# Arabidopsis thaliana centrosomal protein (At1g79390) [AT1G79390]

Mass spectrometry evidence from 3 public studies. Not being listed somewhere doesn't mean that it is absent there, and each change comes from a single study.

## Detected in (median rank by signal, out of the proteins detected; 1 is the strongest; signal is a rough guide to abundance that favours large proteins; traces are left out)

- cultured cells: #1700 of 3500 (1 study)
- cell suspension culture: #2400 of 4800 (1 study)

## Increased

- ciaf1-1 mutant vs wild type Col-0 [leaves of mature rosette of Arabidopsis thaliana]: 1.4-fold (n=2)